Title: Bos taurus MOBKL3 MOB family member 4, phocein

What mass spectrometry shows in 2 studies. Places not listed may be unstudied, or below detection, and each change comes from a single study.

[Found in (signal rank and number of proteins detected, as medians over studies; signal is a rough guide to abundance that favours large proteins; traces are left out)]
- submandibular gland	#1900 of 3100 (1 study)

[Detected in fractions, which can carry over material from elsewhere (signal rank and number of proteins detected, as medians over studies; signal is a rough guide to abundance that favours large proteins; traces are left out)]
- endometrium, decellularized extracellular matrix	#340 of 1900 (1 study)
- oviduct, decellularized extracellular matrix	#430 of 2500 (1 study)
- ovarian medulla, decellularized extracellular matrix	#500 of 2200 (1 study)